## pis7, Protease inhibitor in Zea mays [Q42420]

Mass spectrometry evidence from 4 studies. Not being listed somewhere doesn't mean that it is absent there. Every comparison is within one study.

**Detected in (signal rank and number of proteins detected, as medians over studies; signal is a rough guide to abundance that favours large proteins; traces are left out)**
leaf (Zea mays with Bipolaris maydis) — no. 110 of 680 (1 study)
leaf — no. 250 of 1700 (1 study)

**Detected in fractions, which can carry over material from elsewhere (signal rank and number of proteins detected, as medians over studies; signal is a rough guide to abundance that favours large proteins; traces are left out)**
root, soluble fraction — no. 140 of 1100 (1 study)
leaf, depleted of abundant proteins — no. 620 of 2100 (1 study)

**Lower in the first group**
water stress vs well-watered, in leaves of drought-sensitive popcorn inbred line L61 (Zea mays var. everta): 2x (n=3)